**Glycosyl transferase (PP_3997) in Pseudomonas putida**

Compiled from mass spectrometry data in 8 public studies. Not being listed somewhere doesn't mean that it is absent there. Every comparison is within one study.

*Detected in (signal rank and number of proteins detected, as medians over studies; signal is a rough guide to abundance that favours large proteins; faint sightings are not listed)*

cultured cells — #1300 of 2100 (8 studies, middle half 1200 to 1500)

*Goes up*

isoprenol vs no isoprenol, in Pseudomonas putida KT2440 strain HGL0500 cultured in M9 glucose medium: 1.7× (n=3)

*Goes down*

acetate vs glucose as carbon source, in Pseudomonas putida KT2440 wild-type strain cultures: 11× (n=3)